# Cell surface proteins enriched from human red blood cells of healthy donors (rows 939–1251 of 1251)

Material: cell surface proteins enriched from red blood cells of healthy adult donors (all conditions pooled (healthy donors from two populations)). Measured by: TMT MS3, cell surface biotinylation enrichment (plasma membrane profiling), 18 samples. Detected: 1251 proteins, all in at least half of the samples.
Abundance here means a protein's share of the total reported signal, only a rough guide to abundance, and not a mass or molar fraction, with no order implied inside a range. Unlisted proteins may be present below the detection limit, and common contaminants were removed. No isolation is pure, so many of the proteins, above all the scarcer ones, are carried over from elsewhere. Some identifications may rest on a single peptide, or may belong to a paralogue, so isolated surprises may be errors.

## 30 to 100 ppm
{"symbol": "ACKR1", "description": "Atypical chemokine receptor 1"}
{"symbol": "ACTR3", "description": "Actin-related protein 3"}
{"symbol": "AFM", "description": "Afamin"}
{"symbol": "APLNR", "description": "Apelin receptor"}
{"symbol": "APOL1", "description": "Apolipoprotein L1"}
{"symbol": "APRT", "description": "Adenine phosphoribosyltransferase"}
{"symbol": "ARF6", "description": "ADP-ribosylation factor 6"}
{"symbol": "ARHGDIA", "description": "Rho GDP-dissociation inhibitor 1"}
{"symbol": "ATG2A", "description": "Autophagy-related protein 2 homolog A"}
{"symbol": "BMP2K", "description": "BMP-2-inducible protein kinase"}
{"symbol": "C1QBP", "description": "Complement component 1 Q subcomponent-binding protein, mitochondrial"}
{"symbol": "C8B", "description": "Complement component C8 beta chain"}
{"symbol": "CAPN2", "description": "Calpain-2 catalytic subunit"}
{"symbol": "CAPZA1", "description": "F-actin-capping protein subunit alpha-1"}
{"symbol": "CBX3", "description": "Chromobox protein homolog 3"}
{"symbol": "CC2D1A", "description": "Coiled-coil and C2 domain-containing protein 1A"}
{"symbol": "CCNYL1", "description": "Cyclin-Y-like protein 1"}
{"symbol": "CD14", "description": "Monocyte differentiation antigen CD14"}
{"symbol": "CD82", "description": "CD82 antigen"}
{"symbol": "CDC34", "description": "Ubiquitin-conjugating enzyme E2 R1"}
{"symbol": "CLIC2", "description": "Chloride intracellular channel protein 2"}
{"symbol": "CNN1", "description": "Calponin-1"}
{"symbol": "COL6A3", "description": "Collagen alpha-3(VI) chain"}
{"symbol": "CROCC", "description": "Rootletin"}
{"symbol": "DCAF11", "description": "DDB1- and CUL4-associated factor 11"}
{"symbol": "DCAF6", "description": "DDB1- and CUL4-associated factor 6"}
{"symbol": "DNAJB4", "description": "DnaJ homolog subfamily B member 4"}
{"symbol": "EIF2B2", "description": "Translation initiation factor eIF2B subunit beta"}
{"symbol": "EIF4B", "description": "Eukaryotic translation initiation factor 4B"}
{"symbol": "EMB", "description": "Embigin"}
{"symbol": "GALK2", "description": "N-acetylgalactosamine kinase"}
{"symbol": "GBF1", "description": "Golgi-specific brefeldin A-resistance guanine nucleotide exchange factor 1"}
{"symbol": "GMFG", "description": "Glia maturation factor gamma"}
{"symbol": "GSTM5", "description": "Glutathione S-transferase Mu 5"}
{"symbol": "H1-5", "description": "Histone H1.5"}
{"symbol": "HACD3", "description": "Very-long-chain (3R)-3-hydroxyacyl-CoA dehydratase 3"}
{"symbol": "HACE1", "description": "E3 ubiquitin-protein ligase HACE1"}
{"symbol": "HK1", "description": "Hexokinase-1"}
{"symbol": "HNRNPC", "description": "Heterogeneous nuclear ribonucleoproteins C1/C2"}
{"symbol": "IGHA2", "description": "Immunoglobulin heavy constant alpha 2"}
{"symbol": "IGKV3-11", "description": "Immunoglobulin kappa variable 3-11"}
{"symbol": "ITIH3", "description": "Inter-alpha-trypsin inhibitor heavy chain H3"}
{"symbol": "ITPA", "description": "Inosine triphosphate pyrophosphatase"}
{"symbol": "LEPROT", "description": "Leptin receptor gene-related protein"}
{"symbol": "LPCAT3", "description": "Lysophospholipid acyltransferase 5"}
{"symbol": "LRRC8A", "description": "Volume-regulated anion channel subunit LRRC8A"}
{"symbol": "MARCKS", "description": "Myristoylated alanine-rich C-kinase substrate"}
{"symbol": "MDH2", "description": "Malate dehydrogenase, mitochondrial"}
{"symbol": "MON2", "description": "Protein MON2 homolog"}
{"symbol": "MTOR", "description": "Serine/threonine-protein kinase mTOR"}
{"symbol": "NEO1", "description": "Neogenin"}
{"symbol": "OSBP2", "description": "Oxysterol-binding protein 2"}
{"symbol": "OSTF1", "description": "Osteoclast-stimulating factor 1"}
{"symbol": "OVCA2", "description": "Esterase OVCA2"}
{"symbol": "PDZD2", "description": "PDZ domain-containing protein 2"}
{"symbol": "PEF1", "description": "Peflin"}
{"symbol": "PI4K2A", "description": "Phosphatidylinositol 4-kinase type 2-alpha"}
{"symbol": "PLEC", "description": "Plectin"}
{"symbol": "PMM2", "description": "Phosphomannomutase 2"}
{"symbol": "POF1B", "description": "Protein POF1B"}
{"symbol": "PPM1F", "description": "Protein phosphatase 1F"}
{"symbol": "PROC", "description": "Vitamin K-dependent protein C"}
{"symbol": "PRPH", "description": "Peripherin"}
{"symbol": "PRUNE1", "description": "Exopolyphosphatase PRUNE1"}
{"symbol": "PSMA4", "description": "Proteasome subunit alpha type-4"}
{"symbol": "PSMD3", "description": "26S proteasome non-ATPase regulatory subunit 3"}
{"symbol": "PTMA", "description": "Prothymosin alpha"}
{"symbol": "RAB21", "description": "Ras-related protein Rab-21"}
{"symbol": "RAB7A", "description": "Ras-related protein Rab-7a"}
{"symbol": "REEP5", "description": "Receptor expression-enhancing protein 5"}
{"symbol": "RILP", "description": "Rab-interacting lysosomal protein"}
{"symbol": "RPL17", "description": "Large ribosomal subunit protein uL22"}
{"symbol": "RPL18", "description": "Large ribosomal subunit protein eL18"}
{"symbol": "RPL7A", "description": "Large ribosomal subunit protein eL8"}
{"symbol": "RPS6", "description": "Small ribosomal subunit protein eS6"}
{"symbol": "RPS7", "description": "Small ribosomal subunit protein eS7"}
{"symbol": "RPS8", "description": "Small ribosomal subunit protein eS8"}
{"symbol": "RPTOR", "description": "Regulatory-associated protein of mTOR"}
{"symbol": "S100A11", "description": "Protein S100-A11"}
{"symbol": "S100A8", "description": "Protein S100-A8"}
{"symbol": "SAA4", "description": "Serum amyloid A-4 protein"}
{"symbol": "SARS1", "description": "Serine--tRNA ligase, cytoplasmic"}
{"symbol": "SEC14L2", "description": "SEC14-like protein 2"}
{"symbol": "SEC22B", "description": "Vesicle-trafficking protein SEC22b"}
{"symbol": "SENP8", "description": "Sentrin-specific protease 8"}
{"symbol": "SEPTIN8", "description": "Septin-8"}
{"symbol": "SERPINF1", "description": "Pigment epithelium-derived factor"}
{"symbol": "SHISA4", "description": "Protein shisa-4"}
{"symbol": "SHPK", "description": "Sedoheptulokinase"}
{"symbol": "SLC1A4", "description": "Neutral amino acid transporter A"}
{"symbol": "SLC26A6", "description": "Solute carrier family 26 member 6"}
{"symbol": "SLC2A3", "description": "Solute carrier family 2, facilitated glucose transporter member 3"}
{"symbol": "SLC37A4", "description": "Glucose-6-phosphate exchanger SLC37A4"}
{"symbol": "SLC9A7", "description": "Sodium/hydrogen exchanger 7"}
{"symbol": "SNAP23", "description": "Synaptosomal-associated protein 23"}
{"symbol": "SNX2", "description": "Sorting nexin-2"}
{"symbol": "SPART", "description": "Spartin"}
{"symbol": "STAT6", "description": "Signal transducer and activator of transcription 6"}
{"symbol": "STK24", "description": "Serine/threonine-protein kinase 24"}
{"symbol": "STX4", "description": "Syntaxin-4"}
{"symbol": "TALDO1", "description": "Transaldolase"}
{"symbol": "TIPRL", "description": "TIP41-like protein"}
{"symbol": "TMEM106B", "description": "Transmembrane protein 106B"}
{"symbol": "TPM2", "description": "Tropomyosin beta chain"}
{"symbol": "TXNRD1", "description": "Thioredoxin reductase 1, cytoplasmic"}
{"symbol": "UBXN6", "description": "UBX domain-containing protein 6"}
{"symbol": "UFM1", "description": "Ubiquitin-fold modifier 1"}
{"symbol": "UROD", "description": "Uroporphyrinogen decarboxylase"}
{"symbol": "USO1", "description": "General vesicular transport factor p115"}
{"symbol": "VAPA", "description": "Vesicle-associated membrane protein-associated protein A"}
{"symbol": "VPS13C", "description": "Intermembrane lipid transfer protein VPS13C"}
{"symbol": "VPS29", "description": "Vacuolar protein sorting-associated protein 29"}
{"symbol": "VSIR", "description": "V-type immunoglobulin domain-containing suppressor of T-cell activation"}
{"symbol": "YBX3", "description": "Y-box-binding protein 3"}

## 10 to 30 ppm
{"symbol": "AAMDC", "protein": "Mth938 domain-containing protein"}
{"symbol": "ABCB1", "protein": "ATP-dependent translocase ABCB1"}
{"symbol": "ABHD16A", "protein": "Phosphatidylserine lipase ABHD16A"}
{"symbol": "ACAP2", "protein": "Arf-GAP with coiled-coil, ANK repeat and PH domain-containing protein 2"}
{"symbol": "AHSP", "protein": "Alpha-hemoglobin-stabilizing protein"}
{"symbol": "ALDOC", "protein": "Fructose-bisphosphate aldolase C"}
{"symbol": "AP1M1", "protein": "AP-1 complex subunit mu-1"}
{"symbol": "AP4S1", "protein": "AP-4 complex subunit sigma-1"}
{"symbol": "ARF5", "protein": "ADP-ribosylation factor 5"}
{"symbol": "ARFGAP1", "protein": "ADP-ribosylation factor GTPase-activating protein 1"}
{"symbol": "ARMC8", "protein": "Armadillo repeat-containing protein 8"}
{"symbol": "ATE1", "protein": "Arginyl-tRNA--protein transferase 1"}
{"symbol": "ATP5F1A", "protein": "ATP synthase F(1) complex subunit alpha, mitochondrial"}
{"symbol": "AZGP1", "protein": "Zinc-alpha-2-glycoprotein"}
{"symbol": "BABAM1", "protein": "BRISC and BRCA1-A complex member 1"}
{"symbol": "BID", "protein": "BH3-interacting domain death agonist"}
{"symbol": "C2CD5", "protein": "C2 domain-containing protein 5"}
{"symbol": "C8A", "protein": "Complement component C8 alpha chain"}
{"symbol": "CAPZA2", "protein": "F-actin-capping protein subunit alpha-2"}
{"symbol": "CAVIN1", "protein": "Caveolae-associated protein 1"}
{"symbol": "CD320", "protein": "CD320 antigen"}
{"symbol": "CD34", "protein": "Hematopoietic progenitor cell antigen CD34"}
{"symbol": "CD40", "protein": "Tumor necrosis factor receptor superfamily member 5"}
{"symbol": "CD81", "protein": "CD81 antigen"}
{"symbol": "CDH5", "protein": "Cadherin-5"}
{"symbol": "CFHR1", "protein": "Complement factor H-related protein 1"}
{"symbol": "CFHR5", "protein": "Complement factor H-related protein 5"}
{"symbol": "COL1A1", "protein": "Collagen alpha-1(I) chain"}
{"symbol": "COL1A2", "protein": "Collagen alpha-2(I) chain"}
{"symbol": "COL6A1", "protein": "Collagen alpha-1(VI) chain"}
{"symbol": "COMT", "protein": "Catechol O-methyltransferase"}
{"symbol": "COPS6", "protein": "COP9 signalosome complex subunit 6"}
{"symbol": "COPS8", "protein": "COP9 signalosome complex subunit 8"}
{"symbol": "COPZ1", "protein": "Coatomer subunit zeta-1"}
{"symbol": "CRKL", "protein": "Crk-like protein"}
{"symbol": "CSNK1G3", "protein": "Casein kinase I isoform gamma-3"}
{"symbol": "CSRP1", "protein": "Cysteine and glycine-rich protein 1"}
{"symbol": "CSTB", "protein": "Cystatin-B"}
{"symbol": "CYFIP2", "protein": "Cytoplasmic FMR1-interacting protein 2"}
{"symbol": "DAZAP1", "protein": "DAZ-associated protein 1"}
{"symbol": "DIS3L2", "protein": "DIS3-like exonuclease 2"}
{"symbol": "DSTN", "protein": "Destrin"}
{"symbol": "DUSP23", "protein": "Dual specificity protein phosphatase 23"}
{"symbol": "ECM1", "protein": "Extracellular matrix protein 1"}
{"symbol": "EHBP1L1", "protein": "EH domain-binding protein 1-like protein 1"}
{"symbol": "EIF2D", "protein": "Eukaryotic translation initiation factor 2D"}
{"symbol": "EIF2S1", "protein": "Eukaryotic translation initiation factor 2 subunit 1"}
{"symbol": "EPOR", "protein": "Erythropoietin receptor"}
{"symbol": "EPRS1", "protein": "Bifunctional glutamate/proline--tRNA ligase"}
{"symbol": "FAU", "protein": "Ubiquitin-like FUBI-ribosomal protein eS30 fusion protein"}
{"symbol": "FCGR2C", "protein": "Low affinity immunoglobulin gamma Fc region receptor II-c"}
{"symbol": "FCN1", "protein": "Ficolin-1"}
{"symbol": "FLVCR1", "protein": "Choline/ethanolamine transporter FLVCR1"}
{"symbol": "GABARAPL2", "protein": "Gamma-aminobutyric acid receptor-associated protein-like 2"}
{"symbol": "GGT2P", "protein": "Inactive glutathione hydrolase 2"}
{"symbol": "GMPR2", "protein": "GMP reductase 2"}
{"symbol": "GP1BB", "protein": "Platelet glycoprotein Ib beta chain"}
{"symbol": "HAL", "protein": "Histidine ammonia-lyase"}
{"symbol": "HGS", "protein": "Hepatocyte growth factor-regulated tyrosine kinase substrate"}
{"symbol": "HLA-B", "protein": "HLA class I histocompatibility antigen, B alpha chain"}
{"symbol": "HSPBP1", "protein": "Hsp70-binding protein 1"}
{"symbol": "ICAM5", "protein": "Intercellular adhesion molecule 5"}
{"symbol": "IGHV3-74", "protein": "Immunoglobulin heavy variable 3-74"}
{"symbol": "ILF2", "protein": "Interleukin enhancer-binding factor 2"}
{"symbol": "ILF3", "protein": "Interleukin enhancer-binding factor 3"}
{"symbol": "IPO4", "protein": "Importin-4"}
{"symbol": "LCAT", "protein": "Phosphatidylcholine-sterol acyltransferase"}
{"symbol": "LPAR5", "protein": "Lysophosphatidic acid receptor 5"}
{"symbol": "LRP5", "protein": "Low-density lipoprotein receptor-related protein 5"}
{"symbol": "LRRC59", "protein": "Leucine-rich repeat-containing protein 59"}
{"symbol": "MACO1", "protein": "Macoilin"}
{"symbol": "MAP2K4", "protein": "Dual specificity mitogen-activated protein kinase kinase 4"}
{"symbol": "MBOAT2", "protein": "Membrane-bound glycerophospholipid O-acyltransferase 2"}
{"symbol": "MEGF9", "protein": "Multiple epidermal growth factor-like domains protein 9"}
{"symbol": "METAP2", "protein": "Methionine aminopeptidase 2"}
{"symbol": "MPIG6B", "protein": "Megakaryocyte and platelet inhibitory receptor G6b"}
{"symbol": "MPP7", "protein": "MAGUK p55 subfamily member 7"}
{"symbol": "MTMR12", "protein": "Myotubularin-related protein 12"}
{"symbol": "NANP", "protein": "N-acylneuraminate-9-phosphatase"}
{"symbol": "NAPG", "protein": "Gamma-soluble NSF attachment protein"}
{"symbol": "NCBP1", "protein": "Nuclear cap-binding protein subunit 1"}
{"symbol": "NCEH1", "protein": "Neutral cholesterol ester hydrolase 1"}
{"symbol": "NECTIN2", "protein": "Nectin-2"}
{"symbol": "NIBAN2", "protein": "Protein Niban 2"}
{"symbol": "NPEPL1", "protein": "Probable aminopeptidase NPEPL1"}
{"symbol": "NSFL1C", "protein": "NSFL1 cofactor p47"}
{"symbol": "ORAI1", "protein": "Calcium release-activated calcium channel protein 1"}
{"symbol": "ORM1", "protein": "Alpha-1-acid glycoprotein 1"}
{"symbol": "P62158", "protein": ""}
{"symbol": "PARP10", "protein": "Protein mono-ADP-ribosyltransferase PARP10"}
{"symbol": "PDIA4", "protein": "Protein disulfide-isomerase A4"}
{"symbol": "PDIA6", "protein": "Protein disulfide-isomerase A6"}
{"symbol": "PITPNA", "protein": "Phosphatidylinositol transfer protein alpha isoform"}
{"symbol": "PLPBP", "protein": "Pyridoxal phosphate homeostasis protein"}
{"symbol": "PPIH", "protein": "Peptidyl-prolyl cis-trans isomerase H"}
{"symbol": "PPP6R2", "protein": "Serine/threonine-protein phosphatase 6 regulatory subunit 2"}
{"symbol": "PRDX5", "protein": "Peroxiredoxin-5, mitochondrial"}
{"symbol": "PSEN1", "protein": "Presenilin-1"}
{"symbol": "PSMD6", "protein": "26S proteasome non-ATPase regulatory subunit 6"}
{"symbol": "PSMG1", "protein": "Proteasome assembly chaperone 1"}
{"symbol": "PTGES3", "protein": "Prostaglandin E synthase 3"}
{"symbol": "PTPN7", "protein": "Tyrosine-protein phosphatase non-receptor type 7"}
{"symbol": "QSOX1", "protein": "Sulfhydryl oxidase 1"}
{"symbol": "RAB2B", "protein": "Ras-related protein Rab-2B"}
{"symbol": "RALA", "protein": "Ras-related protein Ral-A"}
{"symbol": "RANBP10", "protein": "Ran-binding protein 10"}
{"symbol": "RAPGEF2", "protein": "Rap guanine nucleotide exchange factor 2"}
{"symbol": "RECK", "protein": "Reversion-inducing cysteine-rich protein with Kazal motifs"}
{"symbol": "RPL12", "protein": "Large ribosomal subunit protein uL11"}
{"symbol": "RPL24", "protein": "Large ribosomal subunit protein eL24"}
{"symbol": "RPL27A", "protein": "Large ribosomal subunit protein uL15"}
{"symbol": "RPL28", "protein": "Large ribosomal subunit protein eL28"}
{"symbol": "RPL7", "protein": "Large ribosomal subunit protein uL30"}
{"symbol": "RPLP0", "protein": "Large ribosomal subunit protein uL10"}
{"symbol": "RPS12", "protein": "Small ribosomal subunit protein eS12"}
{"symbol": "RPS13", "protein": "Small ribosomal subunit protein uS15"}
{"symbol": "RPS18", "protein": "Small ribosomal subunit protein uS13"}
{"symbol": "RPS23", "protein": "Small ribosomal subunit protein uS12"}
{"symbol": "RPS24", "protein": "Small ribosomal subunit protein eS24"}
{"symbol": "RPS5", "protein": "Small ribosomal subunit protein uS7"}
{"symbol": "RPSA", "protein": "Small ribosomal subunit protein uS2"}
{"symbol": "SCAMP3", "protein": "Secretory carrier-associated membrane protein 3"}
{"symbol": "SCAMP4", "protein": "Secretory carrier-associated membrane protein 4"}
{"symbol": "SELENOP", "protein": "Selenoprotein P"}
{"symbol": "SEPTIN2", "protein": "Septin-2"}
{"symbol": "SERPINB1", "protein": "Leukocyte elastase inhibitor"}
{"symbol": "SERPINB9", "protein": "Serpin B9"}
{"symbol": "SFPQ", "protein": "Splicing factor, proline- and glutamine-rich"}
{"symbol": "SGTA", "protein": "Small glutamine-rich tetratricopeptide repeat-containing protein alpha"}
{"symbol": "SH3BGRL3", "protein": "SH3 domain-binding glutamic acid-rich-like protein 3"}
{"symbol": "SHBG", "protein": "Sex hormone-binding globulin"}
{"symbol": "SKIC3", "protein": "Superkiller complex protein 3"}
{"symbol": "SLC25A3", "protein": "Solute carrier family 25 member 3"}
{"symbol": "SLC45A4", "protein": "Solute carrier family 45 member 4"}
{"symbol": "SLC6A8", "protein": "Sodium- and chloride-dependent creatine transporter 1"}
{"symbol": "SLC9A1", "protein": "Sodium/hydrogen exchanger 1"}
{"symbol": "SMS", "protein": "Spermine synthase"}
{"symbol": "SNF8", "protein": "Vacuolar-sorting protein SNF8"}
{"symbol": "SRSF1", "protein": "Serine/arginine-rich splicing factor 1"}
{"symbol": "STXBP2", "protein": "Syntaxin-binding protein 2"}
{"symbol": "SUGT1", "protein": "Protein SGT1 homolog"}
{"symbol": "THBS1", "protein": "Thrombospondin-1"}
{"symbol": "THEM6", "protein": "Protein THEM6"}
{"symbol": "TMEM179B", "protein": "Transmembrane protein 179B"}
{"symbol": "TMX1", "protein": "Thioredoxin-related transmembrane protein 1"}
{"symbol": "TNPO2", "protein": "Transportin-2"}
{"symbol": "TPCN1", "protein": "Two pore channel protein 1"}
{"symbol": "TPMT", "protein": "Thiopurine S-methyltransferase"}
{"symbol": "TRAF2", "protein": "TNF receptor-associated factor 2"}
{"symbol": "TTN", "protein": "Titin"}
{"symbol": "TVP23C", "protein": "Golgi apparatus membrane protein TVP23 homolog C"}
{"symbol": "UMPS", "protein": "Uridine 5'-monophosphate synthase"}
{"symbol": "USP4", "protein": "Ubiquitin carboxyl-terminal hydrolase 4"}
{"symbol": "VDAC1", "protein": "Non-selective voltage-gated ion channel VDAC1"}
{"symbol": "VDAC2", "protein": "Non-selective voltage-gated ion channel VDAC2"}
{"symbol": "XPOT", "protein": "Exportin-T"}
{"symbol": "YIPF6", "protein": "Protein YIPF6"}

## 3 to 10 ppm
{"gene_name": "ADRM1", "protein_name": "Proteasomal ubiquitin receptor ADRM1"}
{"gene_name": "APOB", "protein_name": "Apolipoprotein B-100"}
{"gene_name": "APOL3", "protein_name": "Apolipoprotein L3"}
{"gene_name": "ARPC2", "protein_name": "Actin-related protein 2/3 complex subunit 2"}
{"gene_name": "BEX3", "protein_name": "Protein BEX3"}
{"gene_name": "CFHR4", "protein_name": "Complement factor H-related protein 4"}
{"gene_name": "COPB1", "protein_name": "Coatomer subunit beta"}
{"gene_name": "DDT", "protein_name": "D-dopachrome decarboxylase"}
{"gene_name": "DPP3", "protein_name": "Dipeptidyl peptidase 3"}
{"gene_name": "EEF1D", "protein_name": "Elongation factor 1-delta"}
{"gene_name": "EPCAM", "protein_name": "Epithelial cell adhesion molecule"}
{"gene_name": "EZR", "protein_name": "Ezrin"}
{"gene_name": "GABRQ", "protein_name": "Gamma-aminobutyric acid receptor subunit theta"}
{"gene_name": "GARS1", "protein_name": "Glycine--tRNA ligase"}
{"gene_name": "GSDMD", "protein_name": "Gasdermin-D"}
{"gene_name": "HINT3", "protein_name": "Adenosine 5'-monophosphoramidase HINT3"}
{"gene_name": "HNRNPM", "protein_name": "Heterogeneous nuclear ribonucleoprotein M"}
{"gene_name": "IGFALS", "protein_name": "Insulin-like growth factor-binding protein complex acid labile subunit"}
{"gene_name": "IMPACT", "protein_name": "Protein IMPACT"}
{"gene_name": "LIME1", "protein_name": "Lck-interacting transmembrane adapter 1"}
{"gene_name": "MMS19", "protein_name": "MMS19 nucleotide excision repair protein homolog"}
{"gene_name": "MSN", "protein_name": "Moesin"}
{"gene_name": "NACA", "protein_name": "Nascent polypeptide-associated complex subunit alpha, muscle-specific form"}
{"gene_name": "NARS1", "protein_name": "Asparagine--tRNA ligase, cytoplasmic"}
{"gene_name": "NR2C2AP", "protein_name": "Nuclear receptor 2C2-associated protein"}
{"gene_name": "PEPD", "protein_name": "Xaa-Pro dipeptidase"}
{"gene_name": "PNPLA6", "protein_name": "Patatin-like phospholipase domain-containing protein 6"}
{"gene_name": "PPM1B", "protein_name": "Protein phosphatase 1B"}
{"gene_name": "PPP1CA", "protein_name": "Serine/threonine-protein phosphatase PP1-alpha catalytic subunit"}
{"gene_name": "PRRT3", "protein_name": "Proline-rich transmembrane protein 3"}
{"gene_name": "PSMA6", "protein_name": "Proteasome subunit alpha type-6"}
{"gene_name": "PTGDS", "protein_name": "Prostaglandin-H2 D-isomerase"}
{"gene_name": "PZP", "protein_name": "Pregnancy zone protein"}
{"gene_name": "RAB3GAP1", "protein_name": "Rab3 GTPase-activating protein catalytic subunit"}
{"gene_name": "RACK1", "protein_name": "Small ribosomal subunit protein RACK1"}
{"gene_name": "RPS6KB1", "protein_name": "Ribosomal protein S6 kinase beta-1"}
{"gene_name": "SLC20A2", "protein_name": "Sodium-dependent phosphate transporter 2"}
{"gene_name": "VAMP8", "protein_name": "Vesicle-associated membrane protein 8"}
{"gene_name": "VASN", "protein_name": "Vasorin"}
{"gene_name": "VPS26B", "protein_name": "Vacuolar protein sorting-associated protein 26B"}
{"gene_name": "YIPF5", "protein_name": "Protein YIPF5"}
{"gene_name": "ZDHHC14", "protein_name": "Palmitoyltransferase ZDHHC14"}